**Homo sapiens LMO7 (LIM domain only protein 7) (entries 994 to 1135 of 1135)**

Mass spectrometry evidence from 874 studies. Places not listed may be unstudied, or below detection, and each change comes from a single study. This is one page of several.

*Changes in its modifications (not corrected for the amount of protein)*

- S706 phosphorylation (Q8WWI1): human HCT116 cells | Salmonella infection (2 h) vs uninfected | 1.5x higher (n=3)
- S706 phosphorylation (Q8WWI1): human HCT116 cells | Salmonella infection for 2 h vs 30 min | 1.5x higher (n=3)
- S706 phosphorylation (Q8WWI1): human foreskin fibroblast HFF-1 cells | monkeypox virus infection (12 h) vs mock | 3x lower (n=5)
- S706 phosphorylation (Q8WWI1): human foreskin fibroblast HFF-1 cells | monkeypox virus infection (24 h) vs mock | 2.6x lower (n=5)
- S706 phosphorylation (Q8WWI1): human RPE1 epithelial cells | DYRK1B-SFB overexpression (doxycycline, 36 h) vs DYRK1B control line | 1.4x lower (n=2)
- S706 phosphorylation (Q8WWI1): human RPE-1 retinal pigment epithelial cells | DYRK1A(WT)-SFB overexpression vs parental | 1.7x higher (n=4)
- S706 phosphorylation (Q8WWI1): human RPE-1 retinal pigment epithelial cells | kinase-dead DYRK1A(K188R)-SFB vs wild-type DYRK1A-SFB overexpression | 2.3x lower (n=4)
- S706 phosphorylation (Q8WWI1): differentiated human SGBS adipocytes at day 12 | 2 µM rosiglitazone vs solvent control | 2.4x lower (n=4)
- S709 phosphorylation (Q8WWI1): human foreskin fibroblast HFF-1 cells | monkeypox virus infection (24 h) vs mock | 4.1x lower (n=5)
- S709 phosphorylation (Q8WWI1): human retinal pigment epithelial cells | USP7 inhibitor (4 h) vs untreated | 1.7x higher (n=2)
- S709 phosphorylation (Q8WWI1): human RPE-1 retinal pigment epithelial cells | DYRK1A(WT)-SFB overexpression vs parental | 1.6x higher (n=4)
- S709 phosphorylation (Q8WWI1): human RPE-1 retinal pigment epithelial cells | kinase-dead DYRK1A(K188R)-SFB vs wild-type DYRK1A-SFB overexpression | 2.3x lower (n=4)
- S751 phosphorylation (Q8WWI1): human BL-2 Burkitt lymphoma cells | 30 min anti-IgM stimulation vs unstimulated, both with DMSO solvent | 1.9x higher (n=2)
- S751 phosphorylation (Q8WWI1): human DLD-1 cells | 10% serum (10 min) vs untreated | 1.7x higher (n=4)
- S751 phosphorylation (Q8WWI1): left ventricle myocardium of adult humans | advanced heart failure vs non-failing control | 2x lower (n=8)
- S751 phosphorylation (Q8WWI1): human hepatocellular carcinoma cells, phosphopeptide-enriched | glucagon vs vehicle | 3.3x higher (n=4)
- S751 phosphorylation (Q8WWI1): human foreskin fibroblast HFF-1 cells | monkeypox virus infection (12 h) vs mock | 6.8x higher (n=5)
- S751 phosphorylation (Q8WWI1): human foreskin fibroblast HFF-1 cells | monkeypox virus infection (24 h) vs mock | 3.6x higher (n=5)
- S751 phosphorylation (Q8WWI1): human OVCAR5 ovarian cancer cells | cisplatin for 24 h vs untreated, V5 control cells | 2x lower (n=4)
- S751 phosphorylation (Q8WWI1): human pancreatic ductal adenocarcinoma cells | copanlisib plus subasumstat (24 h) vs vehicle control (24 h) | 2x higher (n=3)
- S751 phosphorylation (Q8WWI1): human retinal pigment epithelial cells | USP7 inhibitor (2 h) vs untreated | 2.1x higher (n=3)
- S751 phosphorylation (Q8WWI1): human retinal pigment epithelial cells | USP7 inhibitor (4 h) vs untreated | 2.4x higher (n=2)
- S751 phosphorylation (Q8WWI1): human RPE1 epithelial cells | DYRK1B-SFB overexpression (doxycycline, 36 h) vs DYRK1B control line | 1.4x higher (n=2)
- S751 phosphorylation (Q8WWI1): differentiated human SGBS adipocytes at day 12 | 2 µM rosiglitazone vs solvent control | 3.1x lower (n=4)
- S751 phosphorylation (Q8WWI1): differentiated human SGBS adipocytes at day 12 vs human SGBS preadipocytes | differentiated adipocytes (solvent) vs preadipocytes | 4.7x lower (n=4)
- S751 phosphorylation (Q8WWI1): human SW-480 colorectal adenocarcinoma cells | LB-100 (4 µM, 12 h) vs untreated | 5.7x higher (n=4)
- S805 phosphorylation (Q8WWI1): human DLD-1 cells | 10% serum (10 min) vs untreated | 2.1x higher (n=4)
- S805 phosphorylation (Q8WWI1): human Jurkat T cells | activation for 18 h vs unstimulated | 2.1x higher (n=3)
- S805 phosphorylation (Q8WWI1): human OVCAR5 ovarian cancer cells | cisplatin for 24 h vs untreated, V5-CT45 cells | quantified only in CT45 untreated (n=4)
- S805 phosphorylation (Q8WWI1): human retinal pigment epithelial cells | USP7 inhibitor (4 h) vs untreated | 1.4x higher (n=2)
- S805 phosphorylation (Q8WWI1): differentiated human SGBS adipocytes at day 12 | 2 µM rosiglitazone vs solvent control | 1.9x lower (n=4)
- S805 phosphorylation (Q8WWI1): differentiated human SGBS adipocytes at day 12 vs human SGBS preadipocytes | differentiated adipocytes (solvent) vs preadipocytes | 3.5x lower (n=4)
- S805 phosphorylation (Q8WWI1): human WM239a melanoma cells stably expressing BRAF V600E | trametinib (1 µM, 2 h) vs DMSO | 5.2x lower (n=4)
- S865 phosphorylation (Q8WWI1): human RPE-1 retinal pigment epithelial cells | DYRK1A(WT)-SFB overexpression vs parental | 2.1x higher (n=4)
- S865 phosphorylation (Q8WWI1): human RPE-1 retinal pigment epithelial cells | kinase-dead DYRK1A(K188R)-SFB vs wild-type DYRK1A-SFB overexpression | 2.4x lower (n=4)
- S867 phosphorylation (Q8WWI1): left ventricle myocardium of adult humans | advanced heart failure vs non-failing control | 1.6x higher (n=8)
- S867 phosphorylation (Q8WWI1): human foreskin fibroblast HFF-1 cells | monkeypox virus infection (24 h) vs mock | 1.8x higher (n=5)
- S867 phosphorylation (Q8WWI1): human OE19 oesophageal adenocarcinoma cells | lapatinib (24 h) vs DMSO | 2.3x lower (n=3)
- S867 phosphorylation (Q8WWI1): human RPE1 epithelial cells | DYRK1B-SFB overexpression (doxycycline, 36 h) vs DYRK1B control line | 2.5x higher (n=2)
- S867 phosphorylation (Q8WWI1): differentiated human SGBS adipocytes at day 12 | 2 µM rosiglitazone vs solvent control | 5.4x lower (n=4)
- S873 phosphorylation (Q8WWI1): human U251 glioblastoma cells | 10 µM ALGERNON (72 h) vs untreated | 1.7x higher (n=4)
- S882 phosphorylation (Q8WWI1): human retinal pigment epithelial cells | USP7 inhibitor (2 h) vs untreated | 1.7x higher (n=3)
- S882 phosphorylation (Q8WWI1): human retinal pigment epithelial cells | USP7 inhibitor (4 h) vs untreated | 1.9x higher (n=2)
- S895 phosphorylation (Q8WWI1): human BL-2 Burkitt lymphoma cells | 30 min anti-IgM stimulation vs unstimulated, both with DMSO solvent | 3.7x higher (n=2)
- S895 phosphorylation (Q8WWI1): human Jurkat T cells | activation for 6 h vs unstimulated | 1.5x lower (n=3)
- S895 phosphorylation (Q8WWI1): human OVCAR5 ovarian cancer cells | cisplatin for 24 h vs untreated, V5-CT45 cells | 2.6x lower (n=4)
- S895 phosphorylation (Q8WWI1): human PANC-1 pancreatic carcinoma cells | vvDD-IL2 vaccinia virus infection vs mock | 1.5x higher (n=4)
- S895 phosphorylation (Q8WWI1): human retinal pigment epithelial cells | USP7 inhibitor (2 h) vs untreated | 1.8x higher (n=3)
- S895 phosphorylation (Q8WWI1): human retinal pigment epithelial cells | okadaic acid vs untreated | 5.2x higher (n=3)
- S895 phosphorylation (Q8WWI1): human skin-derived mast cells cultured from skin | SCF (8 min) vs untreated | 3.9x lower (n=3)
- S895 phosphorylation (Q8WWI1): human skin-derived mast cells cultured from skin | SCF (30 min) vs untreated | 4x lower (n=3)
- S895 phosphorylation (Q8WWI1): human skin-derived mast cells cultured from foreskin tissue | SCF (8 min) vs untreated | 3.9x lower (n=3)
- S895 phosphorylation (Q8WWI1): human skin-derived mast cells cultured from foreskin tissue | SCF (30 min) vs untreated | 4x lower (n=3)
- S910 phosphorylation (Q8WWI1): human cardiac myocytes (HCM) in culture | 10% serum (10 min) vs untreated | 1.9x higher (n=4)
- S919 phosphorylation (Q8WWI1): human BL-2 Burkitt lymphoma cells | 30 min anti-IgM stimulation vs unstimulated, both with DMSO solvent | 1.6x higher (n=2)
- S926 phosphorylation (Q8WWI1): human BL-2 Burkitt lymphoma cells | 30 min anti-IgM stimulation vs unstimulated, both with DMSO solvent | 7.2x higher (n=2)
- S926 phosphorylation (Q8WWI1): human OVCAR5 ovarian cancer cells | cisplatin for 24 h vs untreated, V5-CT45 cells | 2.1x lower (n=4)
- S926 phosphorylation (Q8WWI1): human retinal pigment epithelial cells | okadaic acid vs untreated | 8.2x higher (n=3)
- S926 phosphorylation (Q8WWI1): human RPE1 epithelial cells | DYRK1B-SFB overexpression (doxycycline, 36 h) vs DYRK1B control line | 1.9x higher (n=2)
- S926 phosphorylation (Q8WWI1): human skin-derived mast cells cultured from skin | SCF (8 min) vs untreated | 6.8x lower (n=3)
- S926 phosphorylation (Q8WWI1): human skin-derived mast cells cultured from skin | SCF (30 min) vs untreated | 7.4x lower (n=3)
- S926 phosphorylation (Q8WWI1): human skin-derived mast cells cultured from foreskin tissue | SCF (8 min) vs untreated | 6.8x lower (n=3)
- S926 phosphorylation (Q8WWI1): human skin-derived mast cells cultured from foreskin tissue | SCF (30 min) vs untreated | 7.4x lower (n=3)
- S926 phosphorylation (Q8WWI1): human pluripotent stem cells differentiating into cerebral organoids | 1 day vs 0 min of differentiation | 1.7x lower (n=4)
- S926 phosphorylation (Q8WWI1): human pluripotent stem cells differentiating into cerebral organoids | 4 days vs 0 min of differentiation | 2.9x lower (n=4)
- S926 phosphorylation (Q8WWI1): human pluripotent stem cells differentiating into cerebral organoids | 8 days vs 0 min of differentiation | 2.9x lower (n=4)
- S960 phosphorylation (Q8WWI1): human 5637 bladder cancer cells | hypoxia and glucose deprivation vs normoxia and glucose-replete | quantified only in 5637 normoxia (n=3)
- S960 phosphorylation (Q8WWI1): human H1944 lung adenocarcinoma cells grown after hormone deprivation | hydrocortisone (2.75 µM, 48 h) vs vehicle | 3.8x higher (n=3)
- S960 phosphorylation (Q8WWI1): human NCI-H358 lung cancer cells | MRTX1257 (72 h) vs DMSO | 1.7x higher (n=4)
- S960 phosphorylation (Q8WWI1): human HMEC-1 microvascular endothelial cells | calcium ionophore-derived EVs (30 min) vs PBS | 1.9x lower (n=3)
- S960 phosphorylation (Q8WWI1): human OVCAR5 ovarian cancer cells | cisplatin for 24 h vs untreated, V5-CT45 cells | 1.6x higher (n=4)
- S960 phosphorylation (Q8WWI1): human retinal pigment epithelial cells | USP7 inhibitor (4 h) vs untreated | 1.7x higher (n=2)
- S960 phosphorylation (Q8WWI1): human RPE1 epithelial cells | DYRK1B-SFB overexpression (doxycycline, 36 h) vs DYRK1B control line | 2x higher (n=2)
- S960 phosphorylation (Q8WWI1): human SU-DHL-4 cells | additional 10% serum (10 min) vs untreated | 2x lower (n=4)
- S988 phosphorylation (Q8WWI1): human 59M ovarian cancer cells | CT45 siRNA vs control siRNA, carboplatin | 1.8x higher (n=4)
- S988 phosphorylation (Q8WWI1): human A549-ACE2 cells | SARS-CoV-2 infection (24 h) vs mock | 3.3x higher (n=3)
- S988 phosphorylation (Q8WWI1): human BL-2 Burkitt lymphoma cells | 30 min anti-IgM stimulation vs unstimulated, both with DMSO solvent | 1.3x lower (n=2)
- S988 phosphorylation (Q8WWI1): human NCI-H358 lung cancer cells | MRTX1257 (72 h) vs DMSO | 1.6x higher (n=4)
- S988 phosphorylation (Q8WWI1): human HaCaT cells | 10% serum (10 min) vs untreated | 2x lower (n=4)
- S988 phosphorylation (Q8WWI1): human foreskin fibroblast HFF-1 cells | monkeypox virus infection (24 h) vs mock | 1.6x higher (n=5)
- S988 phosphorylation (Q8WWI1): human retinal pigment epithelial cells | okadaic acid vs untreated | 3.8x lower (n=3)
- S988 phosphorylation (Q8WWI1): differentiated human SGBS adipocytes at day 12 vs human SGBS preadipocytes | differentiated adipocytes (solvent) vs preadipocytes | 2.7x lower (n=4)
- S988 phosphorylation (Q8WWI1): human SW-480 colorectal adenocarcinoma cells | LB-100 (4 µM, 12 h) vs untreated | 2x lower (n=4)
- S988 phosphorylation (Q8WWI1): human SW837 colorectal cancer cells | MRTX1257 (72 h) vs DMSO | 1.5x higher (n=4)
- S988 phosphorylation (Q8WWI1): orthotopic xenograft tumours of human HPAF-II pancreatic cancer cells in NSG mice | ETC-159 (56 h) vs vehicle | 2.9x higher (n=5)
- S991 phosphorylation (Q8WWI1): human A549-ACE2 cells | SARS-CoV-2 infection (24 h) vs mock | 2.7x higher (n=3)
- S991 phosphorylation (Q8WWI1): human BL-2 Burkitt lymphoma cells | 30 min anti-IgM stimulation vs unstimulated, both with DMSO solvent | 1.9x higher (n=2)
- S991 phosphorylation (Q8WWI1): human cardiac myocytes (HCM) in culture | 10% serum (10 min) vs untreated | 4.2x higher (n=4)
- S991 phosphorylation (Q8WWI1): human HepG2 cells | 10% serum (10 min) vs untreated | 550x higher (n=4)
- S991 phosphorylation (Q8WWI1): human foreskin fibroblast HFF-1 cells | monkeypox virus infection (24 h) vs mock | 2x higher (n=5)
- S991 phosphorylation (Q8WWI1): human OVCAR-8 ovarian cancer cells | brigatinib (2.5 µM, 24 h) vs untreated | 1.5x lower (n=3)
- S991 phosphorylation (Q8WWI1): human retinal pigment epithelial cells | USP7 inhibitor (2 h) vs untreated | 1.6x higher (n=3)
- S991 phosphorylation (Q8WWI1): human retinal pigment epithelial cells | USP7 inhibitor (4 h) vs untreated | 1.7x higher (n=2)
- S991 phosphorylation (Q8WWI1): human retinal pigment epithelial cells | okadaic acid vs untreated | 1.3x lower (n=3)
- S991 phosphorylation (Q8WWI1): human RPE1 epithelial cells | DYRK1B-SFB overexpression (doxycycline, 36 h) vs DYRK1B control line | 1.7x higher (n=2)
- S994 and/or S995 phosphorylation (Q8WWI1): human OVCAR-8 ovarian cancer cells | brigatinib (2.5 µM, 24 h) vs untreated | 1.5x lower (n=3)
- T1048 phosphorylation (Q8WWI1): human 5637 bladder cancer cells | hypoxia and glucose deprivation vs normoxia and glucose-replete | 3.9x lower (n=3)
- T1048 phosphorylation (Q8WWI1): human foreskin fibroblast HFF-1 cells | monkeypox virus infection (24 h) vs mock | 2.6x lower (n=5)
- T1048 phosphorylation (Q8WWI1): human OVCAR5 ovarian cancer cells | cisplatin for 24 h vs untreated, V5 control cells | 2.8x lower (n=4)
- T1048 phosphorylation (Q8WWI1): human OVCAR5 ovarian cancer cells | cisplatin for 24 h vs untreated, V5-CT45 cells | 3.2x lower (n=4)
- T1048 phosphorylation (Q8WWI1): human retinal pigment epithelial cells | USP7 inhibitor (4 h) vs untreated | 1.4x lower (n=2)
- T1048 phosphorylation (Q8WWI1): human retinal pigment epithelial cells | okadaic acid vs untreated | 1.8x lower (n=3)
- T1048 phosphorylation (Q8WWI1): human RPE1 epithelial cells | DYRK1B-SFB overexpression (doxycycline, 36 h) vs DYRK1B control line | 1.9x lower (n=2)
- T1048 phosphorylation (Q8WWI1): human RPE-1 retinal pigment epithelial cells | DYRK1A(WT)-SFB overexpression vs parental | 1.8x lower (n=4)
- T1048 phosphorylation (Q8WWI1): human RPE-1 retinal pigment epithelial cells | kinase-dead DYRK1A(K188R)-SFB vs wild-type DYRK1A-SFB overexpression | 1.7x higher (n=4)
- T1048 phosphorylation (Q8WWI1): human pluripotent stem cells differentiating into cerebral organoids | 1 day vs 0 min of differentiation | 1.5x lower (n=4)
- T1048 phosphorylation (Q8WWI1): human pluripotent stem cells differentiating into cerebral organoids | 4 days vs 0 min of differentiation | 2x lower (n=4)
- T1048 phosphorylation (Q8WWI1): human pluripotent stem cells differentiating into cerebral organoids | 8 days vs 0 min of differentiation | 1.9x lower (n=4)
- T1425 phosphorylation (Q8WWI1): human RPE-1 retinal pigment epithelial cells | DYRK1A(WT)-SFB overexpression vs parental | 1.8x higher (n=4)
- T1425 phosphorylation (Q8WWI1): human RPE-1 retinal pigment epithelial cells | kinase-dead DYRK1A(K188R)-SFB vs wild-type DYRK1A-SFB overexpression | 1.8x lower (n=4)
- T1584 phosphorylation (Q8WWI1): human RPE1 epithelial cells | DYRK1B-SFB overexpression (doxycycline, 36 h) vs DYRK1B control line | 1.3x lower (n=2)
- T1588 phosphorylation (Q8WWI1): human retinal pigment epithelial cells | okadaic acid vs untreated | 1.7x higher (n=3)
- T1588 phosphorylation (Q8WWI1): human RPE1 epithelial cells | DYRK1B-SFB overexpression (doxycycline, 36 h) vs DYRK1B control line | 1.7x higher (n=2)
- T278 phosphorylation (Q8WWI1): human retinal pigment epithelial cells | USP7 inhibitor (4 h) vs untreated | 2.6x higher (n=2)
- T278 phosphorylation (Q8WWI1): human retinal pigment epithelial cells | okadaic acid vs untreated | 3x higher (n=3)
- T278 phosphorylation (Q8WWI1): human RPE1 epithelial cells | DYRK1B-SFB overexpression (doxycycline, 36 h) vs DYRK1B control line | 1.3x higher (n=2)
- T278 phosphorylation (Q8WWI1): differentiated human SGBS adipocytes at day 12 | 2 µM rosiglitazone vs solvent control | quantified only in solvent (n=4)
- T278 phosphorylation (Q8WWI1): differentiated human SGBS adipocytes at day 12 vs human SGBS preadipocytes | differentiated adipocytes (solvent) vs preadipocytes | 2.9x higher (n=4)
- T753 phosphorylation (Q8WWI1): human RPE1 epithelial cells | DYRK1B-SFB overexpression (doxycycline, 36 h) vs DYRK1B control line | 2.1x lower (n=2)
- T858 phosphorylation (Q8WWI1): human cardiac myocytes (HCM) in culture | 10% serum (10 min) vs untreated | 2.6x higher (n=4)
- T859 phosphorylation (Q8WWI1): human cardiac myocytes (HCM) in culture | 10% serum (10 min) vs untreated | 5.2x higher (n=4)
- T913 phosphorylation (Q8WWI1): human BL-2 Burkitt lymphoma cells | 30 min anti-IgM stimulation vs unstimulated, both with DMSO solvent | 1.6x lower (n=2)
- T932 phosphorylation (Q8WWI1): human BL-2 Burkitt lymphoma cells | 30 min anti-IgM stimulation vs unstimulated, both with DMSO solvent | 1.6x lower (n=2)
- T932 phosphorylation (Q8WWI1): differentiated human SGBS adipocytes at day 12 | 2 µM rosiglitazone vs solvent control | 2.7x lower (n=4)
- T956 phosphorylation (Q8WWI1): human RPE1 epithelial cells | DYRK1B-SFB overexpression (doxycycline, 36 h) vs DYRK1B control line | 1.4x higher (n=2)
- T956 phosphorylation (Q8WWI1): human RPE-1 retinal pigment epithelial cells | DYRK1A(WT)-SFB overexpression vs parental | 2.1x higher (n=4)
- T956 phosphorylation (Q8WWI1): human RPE-1 retinal pigment epithelial cells | kinase-dead DYRK1A(K188R)-SFB vs wild-type DYRK1A-SFB overexpression | 3x lower (n=4)
- T990 phosphorylation (Q8WWI1): human BL-2 Burkitt lymphoma cells | 30 min anti-IgM stimulation vs unstimulated, both with DMSO solvent | 2.2x higher (n=2)
- T990 phosphorylation (Q8WWI1): human DLD-1 cells | 10% serum (10 min) vs untreated | 13x lower (n=4)
- T990 phosphorylation (Q8WWI1): human retinal pigment epithelial cells | USP7 inhibitor (2 h) vs untreated | 1.4x higher (n=3)
- T990 phosphorylation (Q8WWI1): human retinal pigment epithelial cells | USP7 inhibitor (4 h) vs untreated | 1.4x higher (n=2)
- T990 phosphorylation (Q8WWI1): human retinal pigment epithelial cells | okadaic acid vs untreated | 3x lower (n=3)
- T990 phosphorylation (Q8WWI1): differentiated human SGBS adipocytes at day 12 | 2 µM rosiglitazone vs solvent control | 2x lower (n=4)
- T990 phosphorylation (Q8WWI1): orthotopic xenograft tumours of human HPAF-II pancreatic cancer cells in NSG mice | ETC-159 (56 h) vs vehicle | 3.1x higher (n=5)
- T990 and/or S991 phosphorylation (Q8WWI1): human PANC-1 pancreatic carcinoma cells | vvDD-IL2 vaccinia virus infection vs mock | 1.6x higher (n=4)
- Y185 phosphorylation (Q8WWI1): human BL-2 Burkitt lymphoma cells | 30 min anti-IgM stimulation vs unstimulated, both with DMSO solvent | 1.9x higher (n=2)
- Y185 tyrosine phosphorylation (Q8WWI1): human DOHH2 B-cell lymphoma cells | CSK inhibitor (15 min) vs DMSO | 2.1x higher (n=3)
- Y185 tyrosine phosphorylation (Q8WWI1): human HBL1 B-cell lymphoma cells | CSK inhibitor (15 min) vs DMSO | 3x higher (n=3)
- Y185 tyrosine phosphorylation (Q8WWI1): human HBL1 B-cell lymphoma cells | CSK inhibitor (120 min) vs DMSO | 1.7x higher (n=3)
- Y185 phosphorylation (Q8WWI1): human SW620 colorectal carcinoma cells | regorafenib, selumetinib, vemurafenib and GDC-0994 combination vs vehicle | 1.6x lower (n=2)
- Y185 tyrosine phosphorylation (Q8WWI1): human TMD8 B-cell lymphoma cells | CSK inhibitor (15 min) vs DMSO | 3.4x higher (n=3)
- Y804 phosphorylation (Q8WWI1): human DLD-1 cells | 10% serum (10 min) vs untreated | 6.3x higher (n=4)